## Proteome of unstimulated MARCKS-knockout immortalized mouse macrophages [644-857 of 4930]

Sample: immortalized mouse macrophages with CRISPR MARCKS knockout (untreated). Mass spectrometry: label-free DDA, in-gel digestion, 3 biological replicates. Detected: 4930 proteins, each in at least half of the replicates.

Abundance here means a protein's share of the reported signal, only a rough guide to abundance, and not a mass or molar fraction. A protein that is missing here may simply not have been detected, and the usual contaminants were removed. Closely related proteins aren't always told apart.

Rank,Gene,Protein id,Description,Share (%)
644,Tmlhe,Q91ZE0,"Trimethyllysine dioxygenase, mitochondrial",0.029
645,Rps27,Q6ZWU9,Small ribosomal subunit protein eS27,0.029
646,Ugp2,Q91ZJ5,UTP--glucose-1-phosphate uridylyltransferase,0.028
647,Lyar,Q08288,Cell growth-regulating nucleolar protein,0.028
648,Sdad1,Q80UZ2,Protein SDA1 homolog,0.028
649,Cmpk1,Q9DBP5,UMP-CMP kinase,0.028
650,Prmt5,Q8CIG8,Protein arginine N-methyltransferase 5,0.028
651,Atp6v1e1,P50518,V-type proton ATPase subunit E 1,0.028
652,Cbr1,P48758,Carbonyl reductase [NADPH] 1,0.028
653,Adss2,P46664,Adenylosuccinate synthetase isozyme 2,0.028
654,Pdhb,Q9D051,"Pyruvate dehydrogenase E1 component subunit beta, mitochondrial",0.028
655,Nat10,Q8K224,RNA cytidine acetyltransferase,0.028
656,Sord,Q64442,Sorbitol dehydrogenase,0.028
657,Gspt1,Q8R050,Eukaryotic peptide chain release factor GTP-binding subunit ERF3A,0.028
658,Tomm5,B1AXP6,Mitochondrial import receptor subunit TOM5 homolog,0.028
659,Rab5c,P35278,Ras-related protein Rab-5C,0.028
660,Mcm5,P49718,DNA replication licensing factor MCM5,0.028
661,Ttll12,Q3UDE2,Tubulin--tyrosine ligase-like protein 12,0.028
662,Txnl1,Q8CDN6,Thioredoxin-like protein 1,0.028
663,Hnrnpa0,Q9CX86,Heterogeneous nuclear ribonucleoprotein A0,0.028
664,Rbm4,Q8C7Q4,RNA-binding protein 4,0.028
665,Ddx27,Q921N6,Probable ATP-dependent RNA helicase DDX27,0.028
666,Hcls1,P49710,Hematopoietic lineage cell-specific protein,0.028
667,Acy1,Q99JW2,Aminoacylase-1,0.028
668,Atp6v0d1,P51863,V-type proton ATPase subunit d 1,0.028
669,Ehd1,Q9WVK4,EH domain-containing protein 1,0.028
670,Eif2a,Q8BJW6,Eukaryotic translation initiation factor 2A,0.028
671,Eif6,O55135,Eukaryotic translation initiation factor 6,0.028
672,Hk1,P17710,Hexokinase-1,0.028
673,Chordc1,Q9D1P4,Cysteine and histidine-rich domain-containing protein 1,0.028
674,Pus7,Q91VU7,Pseudouridylate synthase 7 homolog,0.028
675,Abcf2,Q99LE6,ATP-binding cassette sub-family F member 2,0.027
676,Ddx19a,Q61655,ATP-dependent RNA helicase DDX19A,0.027
677,Sf3b3,Q921M3,Splicing factor 3B subunit 3,0.027
678,Copg1,Q9QZE5,Coatomer subunit gamma-1,0.027
679,Hells,Q60848,Lymphocyte-specific helicase,0.027
680,Mapk1,P63085,Mitogen-activated protein kinase 1,0.027
681,Kif5b,Q61768,Kinesin-1 heavy chain,0.027
682,Pex19,Q8VCI5,Peroxisomal biogenesis factor 19,0.027
683,Mcm4,P49717,DNA replication licensing factor MCM4,0.027
684,Oat,P29758,"Ornithine aminotransferase, mitochondrial",0.027
685,Ctss,O70370,Cathepsin S,0.027
686,Snrpd1,P62315,Small nuclear ribonucleoprotein Sm D1,0.027
687,Blmh,Q8R016,Bleomycin hydrolase,0.027
688,Diaph1,O08808,Protein diaphanous homolog 1,0.027
689,Nasp,Q99MD9,Nuclear autoantigenic sperm protein,0.027
690,Psmb5,O55234,Proteasome subunit beta type-5,0.027
691,Metap2,O08663,Methionine aminopeptidase 2,0.027
692,Rhoa,Q9QUI0,Transforming protein RhoA,0.027
693,Prpf38a,Q4FK66,Pre-mRNA-splicing factor 38A,0.026
694,Arcn1,Q5XJY5,Coatomer subunit delta,0.026
695,Aacs,Q9D2R0,Acetoacetyl-CoA synthetase,0.026
696,Sar1b,Q9CQC9,Small COPII coat GTPase SAR1B,0.026
697,Psmb3,Q9R1P1,Proteasome subunit beta type-3,0.026
698,Napa,Q9DB05,Alpha-soluble NSF attachment protein,0.026
699,Snrpd2,P62317,Small nuclear ribonucleoprotein Sm D2,0.026
700,Hdgf,P51859,Hepatoma-derived growth factor,0.026
701,Tubb6,Q922F4,Tubulin beta-6 chain,0.026
702,Usp5,P56399,Ubiquitin carboxyl-terminal hydrolase 5,0.026
703,Park7,Q99LX0,Parkinson disease protein 7 homolog,0.026
704,Psme3,P61290,Proteasome activator complex subunit 3,0.026
705,Pafah1b1,P63005,Platelet-activating factor acetylhydrolase IB subunit beta,0.026
706,Mtco2,P00405,Cytochrome c oxidase subunit 2,0.026
707,Ndufa4,Q62425,Cytochrome c oxidase subunit NDUFA4,0.026
708,Prdx3,P20108,"Thioredoxin-dependent peroxide reductase, mitochondrial",0.026
709,Atp1b3,P97370,Sodium/potassium-transporting ATPase subunit beta-3,0.026
710,Hprt1,P00493,Hypoxanthine-guanine phosphoribosyltransferase,0.026
711,Smchd1,Q6P5D8,Structural maintenance of chromosomes flexible hinge domain-containing protein 1,0.026
712,Eif4b,Q8BGD9,Eukaryotic translation initiation factor 4B,0.026
713,Rplp2,P99027,Large ribosomal subunit protein P2,0.026
714,Xrn2,Q9DBR1,5'-3' exoribonuclease 2,0.026
715,P4ha1,Q60715,Prolyl 4-hydroxylase subunit alpha-1,0.026
716,Pla2g4a,P47713,Cytosolic phospholipase A2,0.026
717,Arpc5,Q9CPW4,Actin-related protein 2/3 complex subunit 5,0.026
718,Agps,Q8C0I1,"Alkyldihydroxyacetonephosphate synthase, peroxisomal",0.026
719,Cox6c,Q9CPQ1,Cytochrome c oxidase subunit 6C,0.026
720,Lsp1,P19973,Lymphocyte-specific protein 1,0.025
721,Anxa4,P97429,Annexin A4,0.025
722,Bop1,P97452,Ribosome biogenesis protein BOP1,0.025
723,Rps21,Q9CQR2,Small ribosomal subunit protein eS21,0.025
724,Mta2,Q9R190,Metastasis-associated protein MTA2,0.025
725,Psmd7,P26516,26S proteasome non-ATPase regulatory subunit 7,0.025
726,Wdr12,Q9JJA4,Ribosome biogenesis protein WDR12,0.025
727,Dlat,Q8BMF4,"Dihydrolipoyllysine-residue acetyltransferase component of pyruvate dehydrogenase complex, mitochondrial",0.025
728,Atp6v1d,P57746,V-type proton ATPase subunit D,0.025
729,Asns,Q61024,Asparagine synthetase [glutamine-hydrolyzing],0.025
730,Pitpna,P53810,Phosphatidylinositol transfer protein alpha isoform,0.025
731,Tardbp,Q921F2,TAR DNA-binding protein 43,0.025
732,Gnpda1,O88958,Glucosamine-6-phosphate deaminase 1,0.025
733,Psmb7,P70195,Proteasome subunit beta type-7,0.025
734,Csf1r,P09581,Macrophage colony-stimulating factor 1 receptor,0.025
735,Myo1e,E9Q634,Unconventional myosin-Ie,0.025
736,Dnm1l,Q8K1M6,Dynamin-1-like protein,0.024
737,Cops4,O88544,COP9 signalosome complex subunit 4,0.024
738,Nup98,Q6PFD9,Nuclear pore complex protein Nup98-Nup96,0.024
739,Hexb,P20060,Beta-hexosaminidase subunit beta,0.024
740,Rab2a,P53994,Ras-related protein Rab-2A,0.024
741,Fubp1,Q91WJ8,Far upstream element-binding protein 1,0.024
742,Rps23,P62267,Small ribosomal subunit protein uS12,0.024
743,Nceh1,Q8BLF1,Neutral cholesterol ester hydrolase 1,0.024
744,Thyn1,Q91YJ3,Thymocyte nuclear protein 1,0.024
745,Cnot1,Q6ZQ08,CCR4-NOT transcription complex subunit 1,0.024
746,Mapk14,P47811,Mitogen-activated protein kinase 14,0.024
747,Rps28,P62858,Small ribosomal subunit protein eS28,0.024
748,Twf2,Q9Z0P5,Twinfilin-2,0.024
749,Pmpcb,Q9CXT8,Mitochondrial-processing peptidase subunit beta,0.024
750,Dnajc2,P54103,DnaJ homolog subfamily C member 2,0.024
751,Abcf1,Q6P542,ATP-binding cassette sub-family F member 1,0.024
752,Ddx46,Q569Z5,Probable ATP-dependent RNA helicase DDX46,0.024
753,Rbm39,Q8VH51,RNA-binding protein 39,0.024
754,Mkln1,O89050,Muskelin,0.024
755,Eif4e,P63073,Eukaryotic translation initiation factor 4E,0.024
756,Stt3a,P46978,Dolichyl-diphosphooligosaccharide--protein glycosyltransferase subunit STT3A,0.024
757,Srrm2,Q8BTI8,Serine/arginine repetitive matrix protein 2,0.024
758,Eif3m,Q99JX4,Eukaryotic translation initiation factor 3 subunit M,0.024
759,Slc25a12,Q8BH59,"Electrogenic aspartate/glutamate antiporter SLC25A12, mitochondrial",0.024
760,Sec22b,O08547,Vesicle-trafficking protein SEC22b,0.024
761,S100a4,P07091,Protein S100-A4,0.024
762,Rpl27a,P14115,Large ribosomal subunit protein uL15,0.024
763,Vwa5a,Q99KC8,von Willebrand factor A domain-containing protein 5A,0.024
764,Rps26,P62855,Small ribosomal subunit protein eS26,0.024
765,Srsf2,Q62093,Serine/arginine-rich splicing factor 2,0.024
766,Cops2,P61202,COP9 signalosome complex subunit 2,0.023
767,Rtn4,Q99P72,Reticulon-4,0.023
768,Psmb4,P99026,Proteasome subunit beta type-4,0.023
769,Pnp,P23492,Purine nucleoside phosphorylase,0.023
770,Xpot,Q9CRT8,Exportin-T,0.023
771,Myg1,Q9JK81,MYG1 exonuclease,0.023
772,Snx4,Q91YJ2,Sorting nexin-4,0.023
773,Rpl24,Q8BP67,Large ribosomal subunit protein eL24,0.023
774,Ncf1,Q09014,Neutrophil cytosol factor 1,0.023
775,Nap1l4,Q78ZA7,Nucleosome assembly protein 1-like 4,0.023
776,Septin2,P42208,Septin-2,0.023
777,Cyb5a,P56395,Cytochrome b5,0.023
778,Asph,Q8BSY0,Aspartyl/asparaginyl beta-hydroxylase,0.023
779,Dnaja1,P63037,DnaJ homolog subfamily A member 1,0.023
780,Cpsf7,Q8BTV2,Cleavage and polyadenylation specificity factor subunit 7,0.023
781,Pold1,P52431,DNA polymerase delta catalytic subunit,0.023
782,Lrrc40,Q9CRC8,Leucine-rich repeat-containing protein 40,0.023
783,Rbm14,Q8C2Q3,RNA-binding protein 14,0.023
784,Sec31a,Q3UPL0,Protein transport protein Sec31A,0.023
785,Pacsin2,Q9WVE8,Protein kinase C and casein kinase substrate in neurons protein 2,0.023
786,Ilf3,Q9Z1X4,Interleukin enhancer-binding factor 3,0.023
787,Cyc1,Q9D0M3,"Cytochrome c1, heme protein, mitochondrial",0.023
788,Lonp1,Q8CGK3,"Lon protease homolog, mitochondrial",0.023
789,Unc45a,Q99KD5,Protein unc-45 homolog A,0.023
790,Atxn10,P28658,Ataxin-10,0.023
791,Parp14,Q2EMV9,Protein mono-ADP-ribosyltransferase PARP14,0.023
792,Stam2,O88811,Signal transducing adapter molecule 2,0.023
793,Acadl,P51174,"Long-chain specific acyl-CoA dehydrogenase, mitochondrial",0.023
794,Vps11,Q91W86,Vacuolar protein sorting-associated protein 11 homolog,0.023
795,Klc2,O88448,Kinesin light chain 2,0.022
796,Nup85,Q8R480,Nuclear pore complex protein Nup85,0.022
797,Pds5b,Q4VA53,Sister chromatid cohesion protein PDS5 homolog B,0.022
798,Ilf2,Q9CXY6,Interleukin enhancer-binding factor 2,0.022
799,Prkcsh,O08795,Glucosidase 2 subunit beta,0.022
800,Acot1,O55137,Acyl-coenzyme A thioesterase 1,0.022
801,Dnajc3,Q91YW3,DnaJ homolog subfamily C member 3,0.022
802,Ier3ip1,Q9CR20,Immediate early response 3-interacting protein 1,0.022
803,Myof,Q69ZN7,Myoferlin,0.022
804,Slc25a13,Q9QXX4,"Electrogenic aspartate/glutamate antiporter SLC25A13, mitochondrial",0.022
805,U2af2,P26369,Splicing factor U2AF 65 kDa subunit,0.022
806,Coro7,Q9D2V7,Coronin-7,0.022
807,Tomm70,Q9CZW5,Mitochondrial import receptor subunit TOM70,0.022
808,Snrnp70,Q62376,U1 small nuclear ribonucleoprotein 70 kDa,0.022
809,Huwe1,Q7TMY8,E3 ubiquitin-protein ligase HUWE1,0.022
810,Snu13,Q9D0T1,NHP2-like protein 1,0.022
811,Actr1a,P61164,Alpha-centractin,0.022
812,Nomo1,Q6GQT9,BOS complex subunit NOMO1,0.022
813,Sfxn1,Q99JR1,Sideroflexin-1,0.022
814,Rbmxl1,Q91VM5,"RNA binding motif protein, X-linked-like-1",0.022
815,Ssrp1,Q08943,FACT complex subunit SSRP1,0.022
816,Eif3h,Q91WK2,Eukaryotic translation initiation factor 3 subunit H,0.022
817,Ap2a1,P17426,AP-2 complex subunit alpha-1,0.022
818,Atp6v1h,Q8BVE3,V-type proton ATPase subunit H,0.022
819,Cd68,P31996,Macrosialin,0.022
820,Slc25a4,P48962,ADP/ATP translocase 1,0.022
821,Vps26a,P40336,Vacuolar protein sorting-associated protein 26A,0.022
822,Otub1,Q7TQI3,Ubiquitin thioesterase OTUB1,0.021
823,Ndufs2,Q91WD5,"NADH dehydrogenase [ubiquinone] iron-sulfur protein 2, mitochondrial",0.021
824,Mrc1,Q61830,Macrophage mannose receptor 1,0.021
825,Epb41l2,O70318,Band 4.1-like protein 2,0.021
826,Mtdh,Q80WJ7,Protein LYRIC,0.021
827,Echs1,Q8BH95,"Enoyl-CoA hydratase, mitochondrial",0.021
828,Rpl28,P41105,Large ribosomal subunit protein eL28,0.021
829,Niban1,Q3UW53,Protein Niban 1,0.021
830,Bub3,Q9WVA3,Mitotic checkpoint protein BUB3,0.021
831,Xpnpep1,Q6P1B1,Xaa-Pro aminopeptidase 1,0.021
832,Snrpa1,P57784,U2 small nuclear ribonucleoprotein A',0.021
833,Ppp2r2a,Q6P1F6,Serine/threonine-protein phosphatase 2A 55 kDa regulatory subunit B alpha isoform,0.021
834,Vav1,P27870,Proto-oncogene vav,0.021
835,Srbd1,Q497V5,S1 RNA-binding domain-containing protein 1,0.021
836,Aimp1,P31230,Aminoacyl tRNA synthase complex-interacting multifunctional protein 1,0.021
837,Txnrd2,Q9JLT4,"Thioredoxin reductase 2, mitochondrial",0.021
838,Anp32e,P97822,Acidic leucine-rich nuclear phosphoprotein 32 family member E,0.021
839,Timm50,Q9D880,Mitochondrial import inner membrane translocase subunit TIM50,0.021
840,Hexa,P29416,Beta-hexosaminidase subunit alpha,0.021
841,Arfgef2,A2A5R2,Brefeldin A-inhibited guanine nucleotide-exchange protein 2,0.021
842,Arg1,Q61176,Arginase-1,0.021
843,Septin7,O55131,Septin-7,0.021
844,Fkbp15,Q6P9Q6,FK506-binding protein 15,0.021
845,Gsr,P47791,"Glutathione reductase, mitochondrial",0.021
846,Suclg2,Q9Z2I8,"Succinate--CoA ligase [GDP-forming] subunit beta, mitochondrial",0.021
847,Pex5,O09012,Peroxisomal targeting signal 1 receptor,0.021
848,Cdk1,P11440,Cyclin-dependent kinase 1,0.021
849,Ctnnbl1,Q9CWL8,Beta-catenin-like protein 1,0.021
850,Plxnb2,B2RXS4,Plexin-B2,0.021
851,Apmap,Q9D7N9,Adipocyte plasma membrane-associated protein,0.02
852,Topbp1,Q6ZQF0,DNA topoisomerase 2-binding protein 1,0.02
853,Sh3bgrl3,Q91VW3,SH3 domain-binding glutamic acid-rich-like protein 3,0.02
854,Aifm1,Q9Z0X1,"Apoptosis-inducing factor 1, mitochondrial",0.02
855,Ube2l3,P68037,Ubiquitin-conjugating enzyme E2 L3,0.02
856,Rad23b,P54728,UV excision repair protein RAD23 homolog B,0.02
857,Ptpn1,P35821,Tyrosine-protein phosphatase non-receptor type 1,0.02